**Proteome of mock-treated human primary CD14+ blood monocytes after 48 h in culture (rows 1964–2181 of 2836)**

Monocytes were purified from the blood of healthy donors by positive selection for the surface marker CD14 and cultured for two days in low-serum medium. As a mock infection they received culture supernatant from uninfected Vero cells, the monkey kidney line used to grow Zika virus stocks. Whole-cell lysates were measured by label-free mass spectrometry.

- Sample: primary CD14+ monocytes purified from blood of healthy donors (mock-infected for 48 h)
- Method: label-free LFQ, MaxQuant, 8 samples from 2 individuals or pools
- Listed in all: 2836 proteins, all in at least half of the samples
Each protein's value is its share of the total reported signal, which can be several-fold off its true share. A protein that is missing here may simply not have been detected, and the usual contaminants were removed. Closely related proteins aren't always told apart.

| gene | accession | description | abundance (ppm) | detected in |
| --- | --- | --- | --- | --- |
| DDI2 | Q5TDH0 | Protein DDI1 homolog 2 | 23 | 8/8 |
| RBM12 | Q9NTZ6 | RNA-binding protein 12 | 23 | 8/8 |
| CASP4/CASP5 | P49662 | Caspase-4 | 22 | 8/8 |
| POLR2B | P30876 | DNA-directed RNA polymerase II subunit RPB2 | 22 | 8/8 |
| PGAM5 | Q96HS1 | Serine/threonine-protein phosphatase PGAM5, mitochondrial | 22 | 8/8 |
| GCLC | P48506 | Glutamate--cysteine ligase catalytic subunit | 22 | 8/8 |
| CRAT | P43155 | Carnitine O-acetyltransferase | 22 | 8/8 |
| LSM3 | P62310 | U6 snRNA-associated Sm-like protein LSm3 | 22 | 8/8 |
| NXPE4 | Q6UWF7 | NXPE family member 4 | 22 | 8/8 |
| RHOT2 | Q8IXI1 | Mitochondrial Rho GTPase 2 | 22 | 8/8 |
| CDK11A/CDK11B | Q9UQ88 | Cyclin-dependent kinase 11A | 22 | 8/8 |
| RPA3 | P35244 | Replication protein A 14 kDa subunit | 22 | 8/8 |
| TMEM14C | Q9P0S9 | Transmembrane protein 14C | 22 | 8/8 |
| ERBIN | Q96RT1 | Erbin | 22 | 8/8 |
| SART3 | Q15020 | Spliceosome associated factor 3, U4/U6 recycling protein | 22 | 8/8 |
| KPNA4 | O00629 | Importin subunit alpha-3 | 22 | 8/8 |
| WDR11 | Q9BZH6 | WD repeat-containing protein 11 | 22 | 8/8 |
| VPS41 | P49754 | Vacuolar protein sorting-associated protein 41 homolog | 22 | 8/8 |
| CPNE2 | Q96FN4 | Copine-2 | 22 | 8/8 |
| RMDN1 | Q96DB5 | Regulator of microtubule dynamics protein 1 | 22 | 8/8 |
| PPM1A | P35813 | Protein phosphatase 1A | 22 | 8/8 |
| DCTN4 | Q9UJW0 | Dynactin subunit 4 | 22 | 8/8 |
| ARSB | P15848 | Arylsulfatase B | 22 | 8/8 |
| TBCA | O75347 | Tubulin-specific chaperone A | 22 | 7/8 |
| NSFL1C | Q9UNZ2 | NSFL1 cofactor p47 | 22 | 8/8 |
| HSDL1 | Q3SXM5 | Inactive hydroxysteroid dehydrogenase-like protein 1 | 22 | 8/8 |
| SETD3 | Q86TU7 | Actin-histidine N-methyltransferase | 22 | 7/8 |
| SYMPK | Q92797 | Symplekin | 22 | 8/8 |
| ATM | Q13315 | Serine-protein kinase ATM | 22 | 8/8 |
| THOP1 | P52888 | Thimet oligopeptidase | 22 | 8/8 |
| UBXN6 | Q9BZV1 | UBX domain-containing protein 6 | 22 | 8/8 |
| RAB31 | Q13636 | Ras-related protein Rab-31 | 22 | 8/8 |
| PUS1 | Q9Y606 | Pseudouridylate synthase 1 homolog | 22 | 8/8 |
| PIK3CD | O00329 | Phosphatidylinositol 4,5-bisphosphate 3-kinase catalytic subunit delta isoform | 21 | 8/8 |
| NDUFS4 | O43181 | NADH dehydrogenase [ubiquinone] iron-sulfur protein 4, mitochondrial | 21 | 8/8 |
| MRPL44 | Q9H9J2 | Large ribosomal subunit protein mL44 | 21 | 8/8 |
| TRMT10C | Q7L0Y3 | tRNA methyltransferase 10 homolog C | 21 | 8/8 |
| PDCD10 | Q9BUL8 | Programmed cell death protein 10 | 21 | 8/8 |
| UBA3 | Q8TBC4 | NEDD8-activating enzyme E1 catalytic subunit | 21 | 8/8 |
| MAVS | Q7Z434 | Mitochondrial antiviral-signaling protein | 21 | 8/8 |
| ACBD3 | Q9H3P7 | Golgi resident protein GCP60 | 21 | 8/8 |
| LHPP | Q9H008 | Phospholysine phosphohistidine inorganic pyrophosphate phosphatase | 21 | 8/8 |
| MCM7 | P33993 | DNA replication licensing factor MCM7 | 21 | 8/8 |
| NUP37 | Q8NFH4 | Nucleoporin Nup37 | 21 | 8/8 |
| RABGGTA | Q92696 | Geranylgeranyl transferase type-2 subunit alpha | 21 | 8/8 |
| DDRGK1 | Q96HY6 | DDRGK domain-containing protein 1 | 21 | 8/8 |
| NDUFA4 | O00483 | Cytochrome c oxidase subunit NDUFA4 | 21 | 8/8 |
| ALDH18A1 | P54886 | Delta-1-pyrroline-5-carboxylate synthase | 21 | 8/8 |
| IMPA1 | P29218 | Inositol monophosphatase 1 | 21 | 8/8 |
| POGLUT1 | Q8NBL1 | Protein O-glucosyltransferase 1 | 21 | 8/8 |
| IRF2BP2 | Q7Z5L9 | Interferon regulatory factor 2-binding protein 2 | 21 | 7/8 |
| CSNK1A1/CSNK1A1L | P48729 | Casein kinase I isoform alpha | 21 | 8/8 |
| MRPS2 | Q9Y399 | Small ribosomal subunit protein uS2m | 21 | 8/8 |
| KIAA2013 | Q8IYS2 | Uncharacterized protein KIAA2013 | 21 | 8/8 |
| RBM47 | A0AV96 | RNA-binding protein 47 | 21 | 8/8 |
| BRI3BP | Q8WY22 | BRI3-binding protein | 21 | 8/8 |
| ARHGAP26 | Q9UNA1 | Rho GTPase-activating protein 26 | 21 | 8/8 |
| DAP3 | P51398 | Small ribosomal subunit protein mS29 | 21 | 8/8 |
| SF3A2 | Q15428 | Splicing factor 3A subunit 2 | 20 | 8/8 |
| MTMR14 | Q8NCE2 | Phosphatidylinositol-3,5-bisphosphate 3-phosphatase MTMR14 | 20 | 8/8 |
| RAB4B | P61018 | Ras-related protein Rab-4B | 20 | 8/8 |
| SPPL2A | Q8TCT8 | Signal peptide peptidase-like 2A | 20 | 8/8 |
| ALG6 | Q9Y672 | Dolichyl pyrophosphate Man9GlcNAc2 alpha-1,3-glucosyltransferase | 20 | 8/8 |
| PTPN9 | P43378 | Tyrosine-protein phosphatase non-receptor type 9 | 20 | 8/8 |
| TIGAR | Q9NQ88 | Fructose-2,6-bisphosphatase TIGAR | 20 | 7/8 |
| ACP3 | P15309 | Prostatic acid phosphatase | 20 | 8/8 |
| SMC1A | Q14683 | Structural maintenance of chromosomes protein 1A | 20 | 8/8 |
| NPL | Q9BXD5 | N-acetylneuraminate lyase | 20 | 8/8 |
| SCYL1 | Q96KG9 | N-terminal kinase-like protein | 20 | 8/8 |
| RAD23A | P54725 | UV excision repair protein RAD23 homolog A | 20 | 8/8 |
| CERT1 | Q9Y5P4 | Ceramide transfer protein | 20 | 8/8 |
| AMPD2 | Q01433 | AMP deaminase 2 | 20 | 8/8 |
| FKBP8 | Q14318 | Peptidyl-prolyl cis-trans isomerase FKBP8 | 20 | 8/8 |
| MCMBP | Q9BTE3 | Mini-chromosome maintenance complex-binding protein | 20 | 8/8 |
| ABRAXAS2 | Q15018 | BRISC complex subunit Abraxas 2 | 20 | 8/8 |
| SLIRP | Q9GZT3 | SRA stem-loop-interacting RNA-binding protein, mitochondrial | 20 | 8/8 |
| VPS25 | Q9BRG1 | Vacuolar protein-sorting-associated protein 25 | 20 | 8/8 |
| PAXX | Q9BUH6 | Protein PAXX | 20 | 8/8 |
| FIS1 | Q9Y3D6 | Mitochondrial fission 1 protein | 20 | 8/8 |
| CALU | O43852 | Calumenin | 20 | 7/8 |
| TRRAP | Q9Y4A5 | Transformation/transcription domain-associated protein | 20 | 8/8 |
| GTF2I | P78347 | General transcription factor II-I | 20 | 8/8 |
| EXOC2 | Q96KP1 | Exocyst complex component 2 | 20 | 8/8 |
| HLA-DQA2 | P01906 | HLA class II histocompatibility antigen, DQ alpha 2 chain | 20 | 8/8 |
| UFC1 | Q9Y3C8 | Ubiquitin-fold modifier-conjugating enzyme 1 | 20 | 8/8 |
| UBE2Z | Q9H832 | Ubiquitin-conjugating enzyme E2 Z | 20 | 8/8 |
| SEMA6B | Q9H3T3 | Semaphorin-6B | 20 | 7/8 |
| CLCN7 | P51798 | H(+)/Cl(-) exchange transporter 7 | 20 | 8/8 |
| KIF2A | O00139 | Kinesin-like protein KIF2A | 20 | 8/8 |
| ZC3HAV1 | Q7Z2W4 | Zinc finger CCCH-type antiviral protein 1 | 20 | 8/8 |
| SLC35F6 | Q8N357 | Solute carrier family 35 member F6 | 19 | 8/8 |
| PDLIM5 | Q96HC4 | PDZ and LIM domain protein 5 | 19 | 8/8 |
| CAST | P20810 | Calpastatin | 19 | 8/8 |
| SEC24B | O95487 | Protein transport protein Sec24B | 19 | 8/8 |
| FRMD8 | Q9BZ67 | FERM domain-containing protein 8 | 19 | 8/8 |
| TK2 | O00142 | Thymidine kinase 2, mitochondrial | 19 | 8/8 |
| METTL9 | Q9H1A3 | Protein-L-histidine N-pros-methyltransferase | 19 | 8/8 |
| THUMPD1 | Q9NXG2 | THUMP domain-containing protein 1 | 19 | 7/8 |
| GAPVD1 | Q14C86 | GTPase-activating protein and VPS9 domain-containing protein 1 | 19 | 8/8 |
| OCIAD1 | Q9NX40 | OCIA domain-containing protein 1 | 19 | 8/8 |
| ANO6 | Q4KMQ2 | Anoctamin-6 | 19 | 8/8 |
| NMNAT1 | Q9HAN9 | Nicotinamide/nicotinic acid mononucleotide adenylyltransferase 1 | 19 | 7/8 |
| ACSL5 | Q9ULC5 | Long-chain-fatty-acid--CoA ligase 5 | 19 | 8/8 |
| CDKN2AIP | Q9NXV6 | CDKN2A-interacting protein | 19 | 8/8 |
| TNPO2 | O14787 | Transportin-2 | 19 | 8/8 |
| BOLA2 | Q9H3K6 | BolA-like protein 2 | 19 | 8/8 |
| WBP2 | Q969T9 | WW domain-binding protein 2 | 19 | 8/8 |
| MCM6 | Q14566 | DNA replication licensing factor MCM6 | 19 | 8/8 |
| NUP50 | Q9UKX7 | Nuclear pore complex protein Nup50 | 19 | 8/8 |
| ADRM1 | Q16186 | Proteasomal ubiquitin receptor ADRM1 | 19 | 8/8 |
| UBA5 | Q9GZZ9 | Ubiquitin-like modifier-activating enzyme 5 | 19 | 7/8 |
| RAP2B/RAP2A | P61225 | Ras-related protein Rap-2b | 19 | 6/8 |
| MYO1C | O00159 | Unconventional myosin-Ic | 19 | 8/8 |
| MRPS22 | P82650 | Small ribosomal subunit protein mS22 | 19 | 8/8 |
| KIAA2012 | Q0VF49 | Uncharacterized protein KIAA2012 | 19 | 8/8 |
| VKORC1 | Q9BQB6 | Vitamin K epoxide reductase complex subunit 1 | 19 | 8/8 |
| DUT | P33316 | Deoxyuridine 5'-triphosphate nucleotidohydrolase, mitochondrial | 19 | 8/8 |
| MAPKAPK2 | P49137 | MAP kinase-activated protein kinase 2 | 19 | 8/8 |
| HINT1 | P49773 | Adenosine 5'-monophosphoramidase HINT1 | 19 | 6/8 |
| TSNAX | Q99598 | Translin-associated protein X | 19 | 8/8 |
| PFAS | O15067 | Phosphoribosylformylglycinamidine synthase | 19 | 8/8 |
| TMED1 | Q13445 | Transmembrane emp24 domain-containing protein 1 | 19 | 8/8 |
| GAK | O14976 | Cyclin-G-associated kinase | 19 | 8/8 |
| CARM1 | Q86X55 | Histone-arginine methyltransferase CARM1 | 19 | 8/8 |
| NPLOC4 | Q8TAT6 | Nuclear protein localization protein 4 homolog | 18 | 8/8 |
| RPL29 | P47914 | Large ribosomal subunit protein eL29 | 18 | 8/8 |
| SF3B4 | Q15427 | Splicing factor 3B subunit 4 | 18 | 7/8 |
| SNTB1 | Q13884 | Beta-1-syntrophin | 18 | 8/8 |
| NELFB | Q8WX92 | Negative elongation factor B | 18 | 8/8 |
| COX6B1 | P14854 | Cytochrome c oxidase subunit 6B1 | 18 | 8/8 |
| ACOT7 | O00154 | Cytosolic acyl coenzyme A thioester hydrolase | 18 | 8/8 |
| MPV17 | P39210 | Mitochondrial inner membrane protein Mpv17 | 18 | 8/8 |
| HDLBP | Q00341 | Vigilin | 18 | 8/8 |
| GTPBP1 | O00178 | GTP-binding protein 1 | 18 | 8/8 |
| ABHD11 | Q8NFV4 | sn-1-specific diacylglycerol lipase ABHD11 | 18 | 8/8 |
| CHMP7 | Q8WUX9 | Charged multivesicular body protein 7 | 18 | 8/8 |
| BPNT1 | O95861 | 3'(2'),5'-bisphosphate nucleotidase 1 | 18 | 8/8 |
| MCM5 | P33992 | DNA replication licensing factor MCM5 | 18 | 8/8 |
| ST3GAL1 | Q11201 | CMP-N-acetylneuraminate-beta-galactosamide-alpha-2,3-sialyltransferase 1 | 18 | 8/8 |
| RIGI | O95786 | Antiviral innate immune response receptor RIG-I | 18 | 8/8 |
| PLA2G4A | P47712 | Cytosolic phospholipase A2 | 18 | 8/8 |
| HTT | P42858 | Huntingtin | 18 | 8/8 |
| MAU2 | Q9Y6X3 | MAU2 chromatid cohesion factor homolog | 18 | 8/8 |
| UBQLN1 | Q9UMX0 | Ubiquilin-1 | 18 | 8/8 |
| DNAJC8 | O75937 | DnaJ homolog subfamily C member 8 | 18 | 8/8 |
| SMARCB1 | Q12824 | SWI/SNF-related matrix-associated actin-dependent regulator of chromatin subfamily B member 1 | 18 | 8/8 |
| GRN | P28799 | Progranulin | 18 | 8/8 |
| SEC16A | O15027 | Protein transport protein Sec16A | 18 | 8/8 |
| STK38 | Q15208 | Serine/threonine-protein kinase 38 | 18 | 8/8 |
| STX12 | Q86Y82 | Syntaxin-12 | 18 | 8/8 |
| AQR | O60306 | RNA helicase aquarius | 18 | 8/8 |
| GMPPB | Q9Y5P6 | Mannose-1-phosphate guanylyltransferase catalytic subunit beta | 18 | 8/8 |
| DPY19L1 | Q2PZI1 | Protein C-mannosyl-transferase DPY19L1 | 18 | 8/8 |
| OSGEP | Q9NPF4 | tRNA N6-adenosine threonylcarbamoyltransferase | 18 | 8/8 |
| WIPF1 | O43516 | WAS/WASL-interacting protein family member 1 | 18 | 8/8 |
| CRYZ | Q08257 | Quinone oxidoreductase | 17 | 8/8 |
| MEFV | O15553 | Pyrin | 17 | 8/8 |
| TRAPPC11 | Q7Z392 | Trafficking protein particle complex subunit 11 | 17 | 8/8 |
| MED14 | O60244 | Mediator of RNA polymerase II transcription subunit 14 | 17 | 8/8 |
| NUP88 | Q99567 | Nuclear pore complex protein Nup88 | 17 | 8/8 |
| MTREX | P42285 | Exosome RNA helicase MTR4 | 17 | 8/8 |
| INTS3 | Q68E01 | Integrator complex subunit 3 | 17 | 8/8 |
| DTX3L | Q8TDB6 | E3 ubiquitin-protein ligase DTX3L | 17 | 8/8 |
| KIF5B | P33176 | Kinesin-1 heavy chain | 17 | 8/8 |
| TRADD | Q15628 | Tumor necrosis factor receptor type 1-associated DEATH domain protein | 17 | 8/8 |
| SAMD9 | Q5K651 | Sterile alpha motif domain-containing protein 9 | 17 | 8/8 |
| SCAMP3 | O14828 | Secretory carrier-associated membrane protein 3 | 17 | 7/8 |
| NMI | Q13287 | N-myc-interactor | 17 | 8/8 |
| MRPL19 | P49406 | Large ribosomal subunit protein bL19m | 17 | 8/8 |
| RFT1 | Q96AA3 | Man(5)GlcNAc(2)-PP-dolichol translocation protein RFT1 | 17 | 8/8 |
| TSR1 | Q2NL82 | Pre-rRNA-processing protein TSR1 homolog | 17 | 8/8 |
| RPS15 | P62841 | Small ribosomal subunit protein uS19 | 17 | 8/8 |
| MPC2 | O95563 | Mitochondrial pyruvate carrier 2 | 17 | 8/8 |
| NUP58 | Q9BVL2 | Nucleoporin p58/p45 | 17 | 8/8 |
| CPSF6 | Q16630 | Cleavage and polyadenylation specificity factor subunit 6 | 17 | 8/8 |
| RNASEH2B | Q5TBB1 | Ribonuclease H2 subunit B | 17 | 8/8 |
| PHKB | Q93100 | Phosphorylase b kinase regulatory subunit beta | 17 | 8/8 |
| TGM2 | P21980 | Protein-glutamine gamma-glutamyltransferase 2 | 17 | 8/8 |
| HS1BP3 | Q53T59 | HCLS1-binding protein 3 | 17 | 8/8 |
| LILRA6/LILRB3 | Q6PI73 | Leukocyte immunoglobulin-like receptor subfamily A member 6 | 17 | 8/8 |
| SLC67A1 | Q96BI1 | Solute carrier family 67 member A1 | 17 | 8/8 |
| OSBP | P22059 | Oxysterol-binding protein 1 | 17 | 8/8 |
| SDR39U1 | Q9NRG7 | Epimerase family protein SDR39U1 | 17 | 8/8 |
| VPS45 | Q9NRW7 | Vacuolar protein sorting-associated protein 45 | 17 | 8/8 |
| FN3KRP | Q9HA64 | Ketosamine-3-kinase | 17 | 7/8 |
| AKAP9 | Q99996 | A-kinase anchor protein 9 | 16 | 6/8 |
| NELFCD | Q8IXH7 | Negative elongation factor C/D | 16 | 8/8 |
| MSRA | Q9UJ68 | Mitochondrial peptide methionine sulfoxide reductase | 16 | 8/8 |
| DHX38 | Q92620 | Pre-mRNA-splicing factor ATP-dependent RNA helicase PRP16 | 16 | 8/8 |
| MRPL46 | Q9H2W6 | Large ribosomal subunit protein mL46 | 16 | 8/8 |
| SPI1 | P17947 | Transcription factor PU.1 | 16 | 8/8 |
| LEMD2 | Q8NC56 | LEM domain-containing protein 2 | 16 | 8/8 |
| NUDT16 | Q96DE0 | U8 snoRNA-decapping enzyme | 16 | 8/8 |
| GHDC | Q8N2G8 | GH3 domain-containing protein | 16 | 8/8 |
| YTHDF1/YTHDF3/YTHDF2 | Q9BYJ9 | YTH domain-containing family protein 1 | 16 | 7/8 |
| ENOPH1 | Q9UHY7 | Enolase-phosphatase E1 | 16 | 8/8 |
| ZZEF1 | O43149 | Zinc finger ZZ-type and EF-hand domain-containing protein 1 | 16 | 8/8 |
| SCRN1 | Q12765 | Secernin-1 | 16 | 8/8 |
| ASAP1 | Q9ULH1 | Arf-GAP with SH3 domain, ANK repeat and PH domain-containing protein 1 | 16 | 8/8 |
| FAHD1 | Q6P587 | Oxaloacetate tautomerase FAHD1, mitochondrial | 16 | 8/8 |
| NHP2 | Q9NX24 | H/ACA ribonucleoprotein complex subunit 2 | 16 | 8/8 |
| HECTD3 | Q5T447 | E3 ubiquitin-protein ligase HECTD3 | 16 | 8/8 |
| MRI1 | Q9BV20 | Methylthioribose-1-phosphate isomerase | 16 | 8/8 |
| IPO9 | Q96P70 | Importin-9 | 16 | 8/8 |
| INTS11 | Q5TA45 | Integrator complex subunit 11 | 16 | 8/8 |
| JAGN1 | Q8N5M9 | Protein jagunal homolog 1 | 16 | 8/8 |
| RIT1 | Q92963 | GTP-binding protein Rit1 | 16 | 8/8 |
| ELMOD2 | Q8IZ81 | ELMO domain-containing protein 2 | 16 | 8/8 |
| PPP5C | P53041 | Serine/threonine-protein phosphatase 5 | 16 | 8/8 |
| TREX1 | Q9NSU2 | Three-prime repair exonuclease 1 | 16 | 8/8 |
| PPP4C | P60510 | Serine/threonine-protein phosphatase 4 catalytic subunit | 16 | 7/8 |
| PXN | P49023 | Paxillin | 16 | 8/8 |
| RAB11FIP1 | Q6WKZ4 | Rab11 family-interacting protein 1 | 16 | 8/8 |
| SF3B2 | Q13435 | Splicing factor 3B subunit 2 | 16 | 8/8 |
| CNTRL | Q7Z7A1 | Centriolin | 16 | 5/8 |
| TSFM | P43897 | Elongation factor Ts, mitochondrial | 16 | 8/8 |
| SLC25A40 | Q8TBP6 | Mitochondrial glutathione transporter SLC25A40 | 16 | 8/8 |
| IDO1 | P14902 | Indoleamine 2,3-dioxygenase 1 | 16 | 8/8 |